**SYP, Synaptophysin, Bos taurus**

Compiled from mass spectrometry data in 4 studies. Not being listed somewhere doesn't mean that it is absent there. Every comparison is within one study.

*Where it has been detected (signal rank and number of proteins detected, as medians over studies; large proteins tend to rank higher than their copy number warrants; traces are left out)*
- cerebral cortex: no. 260 of 1200 (1 study)
- arcuate nucleus: no. 1100 of 4300 (1 study)
- anterior pituitary: no. 2600 of 3800 (1 study)

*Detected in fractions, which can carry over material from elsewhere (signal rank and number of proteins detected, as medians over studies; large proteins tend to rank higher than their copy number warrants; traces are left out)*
- rod outer segments, membranes: no. 140 of 2900 (1 study)